Homo sapiens Bifunctional phosphoribosylaminoimidazole carboxylase/phosphoribosylaminoimidazole succinocarboxamide synthetase (PAICS) [P22234] (entries 1 to 282 of 1411)

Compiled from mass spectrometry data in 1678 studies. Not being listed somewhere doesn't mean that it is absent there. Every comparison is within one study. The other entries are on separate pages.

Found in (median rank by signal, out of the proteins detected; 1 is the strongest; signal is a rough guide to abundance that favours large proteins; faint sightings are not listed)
- Kasumi-1 cells | #58 of 4500 (3 studies, 55 to 2000)
- head and neck squamous cell carcinoma tumor | #99 of 9200 (1 study)
- NT2-D1 cells | #74 of 4800 (1 study)
- MOLT-4 cells | #86 of 5600 (2 studies, 66 to 100)
- H9 embryonic stem cells | #80 of 4600 (1 study)
- OV81.2 cells | #110 of 7200 (1 study)
- cultured breast cell line | #120 of 6900 (1 study)
- Jurkat cells | #100 of 5000 (20 studies, middle half 83 to 150)
- U251 cells | #100 of 5400 (3 studies, 50 to 110)
- GSC456 glioblastoma stem cells | #120 of 7000 (1 study)
- SK-N-BE(2)-C cells | #99 of 4700 (1 study)
- OCI cells | #78 of 2900 (1 study)
- imBMEP-A cells | #87 of 3500 (1 study)
- LNCaP AI cells | #120 of 6700 (1 study)
- OECM-1 cells | #120 of 6700 (1 study)
- NALM-6 cells | #140 of 8100 (1 study)
- JeKo-1 cells | #120 of 5500 (1 study)
- prostate cancer organoids | #140 of 7100 (1 study)
- neural stem cells | #150 of 8400 (2 studies, 100 to 200)
- ovarian clear cell carcinoma cells | #130 of 6100 (1 study)
- LS180 cells | #170 of 11000 (1 study)
- induced pluripotent stem cells | #140 of 7000 (20 studies, middle half 110 to 190)
- B-ALL cells | #72 of 1800 (1 study)
- NLF cells | #100 of 3600 (1 study)
- PEER cells | #99 of 3400 (1 study)
- HPB-ALL cells | #98 of 3200 (1 study)
- CCRF-CEM cells | #100 of 3600 (1 study)
- H441 cells | #150 of 7600 (3 studies, 89 to 1000)
- ALL-SIL cells | #100 of 3300 (1 study)
- P12-ICHIKAWA cells | #100 of 3300 (1 study)
- embryoid bodies | #150 of 7200 (1 study)
- 293T cells (Homo sapiens with Severe acute respiratory syndrome coronavirus 2) | #160 of 7600 (1 study)
- UT-7 cells | #140 of 5900 (1 study)
- K562 cells | #140 of 5900 (24 studies, middle half 110 to 220)
- lymphoma cell lines | #180 of 9100 (1 study)
- U1 cells (Homo sapiens with Human immunodeficiency virus 1) | #150 of 6400 (1 study)
- OPM-2 cells | #170 of 8100 (1 study)
- SW620 cells | #140 of 5000 (6 studies, 110 to 220)
- EOL-1 cells | #150 of 5900 (1 study)
- ME-1 cells | #150 of 5800 (1 study)
- telencephalic organoids | #150 of 5900 (1 study)
- LNCaP cells | #140 of 5000 (8 studies, middle half 130 to 160)
- PC-3 and PC-3M cells | #100 of 2600 (1 study)
- PL-21 cells | #150 of 5700 (1 study)
- 293T cells | #150 of 5400 (2 studies, 120 to 170)
- SW1463 cells | #190 of 8600 (1 study)
- BE(2)-C cells | #150 of 5400 (2 studies, 38 to 260)
- A1847 cells | #130 of 4400 (1 study)
- 92-1 cells | #110 of 2900 (1 study)
- Ramos cells | #140 of 4500 (5 studies, 75 to 210)
- prostate tumor orthograft (Homo sapiens with Mus musculus) | #110 of 3000 (1 study)
- neural progenitor cells | #160 of 5700 (5 studies, 150 to 360)
- HEK293A cells | #140 of 4400 (1 study)
- LOUCY cells | #130 of 3600 (1 study)
- OVCAR-8 cells | #160 of 6000 (3 studies, 100 to 190)
- SK-MEL-2 cells | #170 of 6600 (1 study)
- SaOS-2 cells | #180 of 7000 (1 study)
- KG-1a cells | #160 of 6000 (1 study)
- 2102Ep cells | #120 of 3200 (1 study)
- iPSC-derived midbrain progenitor cells | #170 of 6700 (1 study)
- SKM-1 cells | #170 of 6000 (1 study)
- NT2 cells | #170 of 6100 (2 studies, 130 to 210)
- NBL-S cells | #130 of 3900 (1 study)
- SK-N-BE(2) cells | #170 of 6600 (2 studies, 100 to 240)
- trophectoderm-like cells | #200 of 8600 (1 study)
- embryonic stem cells | #180 of 7100 (6 studies, 140 to 540)
- HT-29 cells | #180 of 7100 (6 studies, 180 to 580)
- SUP-T1 cells | #110 of 2700 (2 studies, 95 to 130)
- KM12C cells | #180 of 6800 (1 study)
- pluripotent stem cells | #170 of 5600 (1 study)
- KARPAS-45 cells | #130 of 3400 (1 study)
- KM12SM cells | #180 of 6700 (1 study)
- CHLA-266 cells | #120 of 2700 (1 study)
- iPSC-derived cardiomyocyte differentiation culture | #150 of 4400 (1 study)
- SCaBER cells | #170 of 5400 (1 study)
- H4 neuroglioma cells | #140 of 3500 (1 study)
- ChiPS4 cells | #150 of 3900 (1 study)
- HCT116 cells | #170 of 5100 (34 studies, middle half 130 to 190)
- RD cells | #210 of 7700 (2 studies, 150 to 260)
- C1R cells | #110 of 2200 (1 study)
- Flp-In 293 cells | #210 of 7700 (1 study)
- PLB-985 cells | #180 of 5900 (1 study)
- WaGa cells (Homo sapiens with Merkel cell polyomavirus) | #150 of 4200 (1 study)
- Expi293F cells | #140 of 3400 (1 study)
- iPSC-derived neural stem cells | #93 of 1500 (1 study)
- reticulocytes | #82 of 1200 (1 study)
- LP-1 cells | #220 of 8100 (1 study)
- osteosarcoma cells | #200 of 7100 (1 study)
- A375 cells | #180 of 5600 (16 studies, middle half 170 to 240)
- HEK293T cells | #170 of 4700 (50 studies, middle half 130 to 250)
- SNU-C5 cells (Homo sapiens with Escherichia coli) | #230 of 9100 (1 study)
- MOLT-16 cells | #140 of 3400 (1 study)
- Panc 10.05 cells | #180 of 5500 (1 study)
- PC-3 cells | #190 of 5800 (10 studies, middle half 180 to 210)
- intestinal epithelial cell monolayers | #180 of 5500 (1 study)
- differentiated neural progenitor cells | #190 of 5900 (1 study)
- QBI-293 cells | #200 of 7000 (1 study)
- T-ALL cells | #170 of 4800 (2 studies, 160 to 180)
- SK-MEL-147 cells | #220 of 8000 (1 study)
- SW480 cells | #200 of 6500 (9 studies, middle half 150 to 230)
- UPMM3 cells | #140 of 3200 (1 study)
- LUHMES cells | #170 of 4700 (2 studies, 130 to 220)
- Ewing sarcoma cells | #220 of 7300 (1 study)
- RKO cells | #180 of 5200 (9 studies, middle half 160 to 200)
- LS1034 cells | #230 of 7900 (1 study)
- HAP1 cells | #220 of 7000 (12 studies, middle half 180 to 310)
- U2OS cells | #180 of 4800 (20 studies, middle half 120 to 220)
- iPS cells | #150 of 3400 (5 studies, 110 to 450)
- SET-2 cells | #200 of 5900 (1 study)
- Caco-2 cells | #170 of 4500 (7 studies, 110 to 430)
- HL-60 cells | #180 of 4600 (6 studies, 110 to 2100)
- HEK293 Flp-In cells | #240 of 8400 (1 study)
- choroid plexus organoids | #210 of 6300 (1 study)
- HSB-2 cells | #150 of 3300 (1 study)
- MFM223 and MDA-MB-231 cells | #220 of 6900 (1 study)
- A549 cells (Homo sapiens with Simian adenovirus Y25 with Severe acute respiratory syndrome coronavirus 2) | #220 of 6400 (1 study)
- OCI-AML5 cells | #210 of 5900 (1 study)
- LS174T cells | #190 of 4700 (2 studies, 140 to 240)
- DLD-1 cells | #170 of 3800 (9 studies, middle half 130 to 180)
- low-grade serous ovarian cancer cells | #160 of 3400 (1 study)
- neural stem cell spheroids | #140 of 2600 (1 study)
- MM6 cells | #210 of 5900 (1 study)
- bone marrow reticulocytes | #120 of 1700 (1 study)
- HEL92.1.7 cells | #210 of 5800 (1 study)
- SeAx cells | #160 of 3500 (1 study)
- SCC13 cells | #180 of 4400 (1 study)
- retinal pigment epithelium | #240 of 7100 (1 study)
- PL45 cells | #140 of 2500 (1 study)
- SNU-C5 cells | #250 of 8000 (1 study)
- UPMM2 cells | #150 of 3000 (1 study)
- HLE-B3 cells | #190 of 4600 (1 study)
- MKL-1 cells (Homo sapiens with Merkel cell polyomavirus) | #180 of 3900 (1 study)
- iPSC-derived neural stem cells (Homo sapiens with Dengue virus) | #110 of 1500 (1 study)
- HepAD38 cells | #190 of 4400 (1 study)
- A431 cells | #220 of 6200 (4 studies, 72 to 1000)
- HEK293 cells | #210 of 5300 (54 studies, middle half 160 to 270)
- tumor pericytes | #220 of 5600 (1 study)
- placenta barrier model | #240 of 7000 (1 study)
- A375R cells | #220 of 5600 (1 study)
- CD8+ CAR-T cells | #230 of 6400 (1 study)
- hematopoietic stem cells | #170 of 3500 (1 study)
- IMR-32 cells | #170 of 3200 (1 study)
- 1321N1 cells | #310 of 11000 (1 study)
- jejunal enteroids | #240 of 6700 (1 study)
- A549 cells (Homo sapiens with Influenza B virus) | #220 of 5300 (1 study)
- BLM cells | #260 of 7700 (1 study)
- H1299 cells | #260 of 7300 (3 studies, 170 to 340)
- HD-MB03 cells | #200 of 4300 (2 studies, 120 to 280)
- MOLM-13 cells | #210 of 4800 (4 studies, 130 to 460)
- enteroids | #240 of 6300 (1 study)
- OE19 cells | #170 of 3200 (1 study)
- H4 cells | #220 of 5100 (1 study)
- MV4-11 cells | #240 of 6300 (6 studies, 170 to 490)
- SK-BR-3 cells | #230 of 5600 (3 studies, 230 to 420)
- HBEC3-KT cells | #210 of 4600 (1 study)
- CD4+ CAR-T cells | #220 of 5100 (1 study)
- iPSC-derived neuronal cells | #270 of 7600 (1 study)
- 143B cells | #210 of 4500 (1 study)
- SU-DIPGXIII cells | #160 of 2600 (1 study)
- MEL202 R625G-DEG cells | #280 of 7900 (1 study)
- Mono-Mac-6 cells | #240 of 6000 (1 study)
- NCI-H23 cells | #230 of 5400 (2 studies, 230 to 240)
- A2780 cells | #250 of 6100 (4 studies, 220 to 340)
- SK-N-BE(2) cells (Homo sapiens with Human alphaherpesvirus 3) | #240 of 5600 (1 study)
- cultured cancer cells | #290 of 8300 (1 study)
- UM-UC-3 cells | #210 of 4100 (2 studies, 170 to 240)
- SUM159PT cells | #240 of 5600 (6 studies, 160 to 860)
- Patu-T cells | #170 of 2800 (1 study)
- Caki-1 cells | #150 of 2200 (3 studies, 110 to 220)
- Caco-2 cells (Homo sapiens with Severe acute respiratory syndrome coronavirus 2) | #230 of 5100 (4 studies, 180 to 390)
- WPMY-1 cells | #180 of 3100 (1 study)
- mobilized peripheral blood CD34+ cells | #300 of 8300 (1 study)
- Ewing sarcoma xenograft tumors (Homo sapiens with Mus musculus) | #250 of 5600 (1 study)
- giant cell tumor of bone cells | #280 of 7000 (1 study)
- colon cancer cells | #260 of 6100 (1 study)
- Huh7 cells (Homo sapiens with SARS coronavirus) | #270 of 6500 (1 study)
- SIG-M5 cells | #260 of 5800 (1 study)
- SEM cells | #300 of 8100 (1 study)
- PeTa cells | #200 of 3700 (1 study)
- MD55A3 cells | #300 of 7700 (1 study)
- Merkel cell carcinoma xenograft tumor (Homo sapiens with Mus musculus) | #350 of 11000 (1 study)
- KG-1 cells | #260 of 6000 (1 study)
- SH-SY5Y cells | #290 of 7100 (16 studies, middle half 160 to 340)
- Hep3B2.1-7 cells | #280 of 6600 (1 study)
- MDA-MB-468 cells | #260 of 5600 (5 studies, 200 to 530)
- Huh7 cells | #280 of 6500 (14 studies, middle half 240 to 480)
- pancreatic stellate cells | #230 of 4200 (1 study)
- PSN1 cells | #330 of 8900 (1 study)
- SKOV3-IP1 cells | #280 of 6300 (1 study)
- HT-1080 cells | #250 of 5000 (5 studies, 210 to 310)
- HepG2 cells | #260 of 5700 (22 studies, middle half 190 to 360)
- H1792 cells | #190 of 2900 (1 study)
- 22Rv1 cells | #250 of 5100 (9 studies, middle half 200 to 260)
- SUIT-2 cells | #170 of 2300 (2 studies, 140 to 200)
- cerebral organoids | #260 of 5400 (9 studies, middle half 170 to 340)
- cortical organoids | #250 of 4800 (5 studies, 140 to 840)
- ML-2 cells | #270 of 5800 (1 study)
- prostate tumor xenograft | #140 of 1500 (1 study)
- U-937 cells | #250 of 4900 (7 studies, 160 to 970)
- MM.1S cells | #270 of 5600 (8 studies, middle half 200 to 310)
- HUVEC-CS cells | #280 of 5900 (1 study)
- MIA PaCa-2 cells | #260 of 5100 (13 studies, middle half 230 to 360)
- MelJuSo cells | #260 of 5000 (2 studies, 180 to 340)
- HCC1937 cells | #230 of 4100 (1 study)
- NB1 cells | #340 of 8300 (2 studies, 160 to 520)
- T-REx-293 cells | #320 of 7100 (2 studies, 180 to 460)
- pancreatic cancer cell lines | #220 of 3500 (1 study)
- HCC38 cells | #120 of 960 (1 study)
- iPSC-derived neural stem cells (Homo sapiens with Zika virus) | #150 of 1500 (1 study)
- BT-20 cells | #300 of 6000 (2 studies, 270 to 320)
- lymphoblastoid cells | #230 of 3600 (2 studies, 140 to 330)
- CD34+ hematopoietic stem/progenitor cells | #320 of 7000 (1 study)
- DU145 cells | #300 of 6200 (2 studies, 250 to 360)
- colorectal cancer organoids | #260 of 4600 (4 studies, 200 to 470)
- HMy2.C1R cells | #340 of 7700 (1 study)
- SiHa cells (Homo sapiens with Human papillomavirus type 16) | #240 of 3900 (1 study)
- stem cell-derived cerebral organoids | #290 of 5600 (1 study)
- HEL cells | #290 of 5500 (1 study)
- BT12 cells | #190 of 2400 (1 study)
- Ishikawa cells | #290 of 5400 (2 studies, 270 to 300)
- SUIT-2.028 cells | #160 of 1700 (1 study)
- RS4;11 cells | #300 of 5800 (1 study)
- A673 cells | #300 of 5900 (2 studies, 220 to 380)
- H292 cells | #160 of 1700 (1 study)
- Huh7 cells (Homo sapiens with Severe acute respiratory syndrome coronavirus 2) | #300 of 5900 (2 studies, 280 to 320)
- N/TERT keratinocytes | #270 of 4700 (1 study)
- U-87 MG cells | #280 of 5200 (4 studies, 200 to 420)
- HK-2 cells (Homo sapiens with Severe acute respiratory syndrome coronavirus 2) | #260 of 4300 (1 study)
- double-positive cells | #300 of 5800 (1 study)
- GP2d cells | #310 of 6200 (1 study)
- anterior lens capsule | #290 of 5500 (1 study)
- MDA-MB-231 cells | #260 of 4100 (40 studies, middle half 200 to 380)
- NCI-H1975 cells | #300 of 5500 (2 studies, 280 to 310)
- SD-1 cells | #300 of 5700 (1 study)
- bladder cancer cell lines | #280 of 4900 (1 study)
- UPMD2 cells | #230 of 3200 (1 study)
- frontal lobe | #220 of 3000 (1 study)
- LM3 cells | #300 of 5300 (1 study)
- CD34+ bone marrow cells | #260 of 4100 (1 study)
- RPMI-8226 cells | #280 of 4900 (3 studies, 220 to 330)
- medulloblastoma | #360 of 7700 (2 studies, 230 to 480)
- LPS141 cells | #340 of 6600 (1 study)
- IGROV1 cells | #300 of 5200 (1 study)
- Panc-1 cells | #310 of 5600 (8 studies, middle half 260 to 380)
- iPSC-derived astrocytes (Homo sapiens with JC polyomavirus) | #360 of 7600 (1 study)
- NCH82 cells | #210 of 2600 (1 study)
- glioma stem cells | #350 of 7000 (3 studies, 300 to 350)
- C-33 A cells | #150 of 1400 (1 study)
- Capan-2 cells | #200 of 2400 (3 studies, 180 to 410)
- dental pulp stem cells | #280 of 4400 (1 study)
- HMEC-1 cells | #240 of 3300 (1 study)
- AC16 cells (Homo sapiens with Severe acute respiratory syndrome coronavirus 2) | #280 of 4400 (1 study)
- NCI-H838 cells | #240 of 3100 (1 study)
- THP-1 cells | #280 of 4400 (20 studies, middle half 210 to 450)
- KKU-100 cells | #48 of 130 (1 study)
- NB4 cells | #300 of 4900 (2 studies, 230 to 370)
- VCaP cells | #340 of 6300 (2 studies, 220 to 450)
- HPNE cells | #300 of 4900 (1 study)
- MCF7 cells | #280 of 4200 (36 studies, middle half 180 to 340)
- urothelial cells | #370 of 7500 (1 study)
- T24 cells | #280 of 4400 (4 studies, 170 to 390)
- iPSC-derived neurons | #350 of 6800 (6 studies, 60 to 720)
- SK-N-SH cells (Homo sapiens with Severe acute respiratory syndrome coronavirus 2) | #290 of 4600 (1 study)
- KBM-7 cells | #370 of 7500 (1 study)
- HEK293T cells (Homo sapiens with Severe acute respiratory syndrome coronavirus 2) | #310 of 5200 (1 study)
- CFPAC-1 cells | #200 of 2200 (2 studies, 140 to 260)
- HGEK-16 gingival keratinocytes (Homo sapiens with Aggregatibacter actinomycetemcomitans) | #250 of 3300 (1 study)
- activated CD4+ T cells | #260 of 3400 (1 study)
- BT-474 cells | #330 of 5800 (4 studies, 120 to 630)
- RD cells (Homo sapiens with Enterovirus A71) | #220 of 2600 (1 study)
- WM239A cells | #370 of 7200 (1 study)
- A549 cells (Homo sapiens with Influenza A virus) | #370 of 7100 (4 studies, 210 to 1700)
- NUGC cells | #210 of 2200 (1 study)
- neuroblastoma cells | #170 of 1600 (3 studies, 91 to 290)
- pericytes | #360 of 6500 (1 study)
- RPTEC/TERT1 cells | #250 of 3300 (2 studies, 210 to 300)
- A431/CCKBR cells | #260 of 3500 (1 study)
- urothelial cells (Homo sapiens with BK polyomavirus) | #380 of 7500 (1 study)
- T2 cells | #300 of 4700 (1 study)
- leukemic stem/progenitor cells | #390 of 7800 (1 study)
- ERα-CALUX cells | #310 of 4700 (1 study)
- LN-229 cells | #200 of 2000 (2 studies, 150 to 240)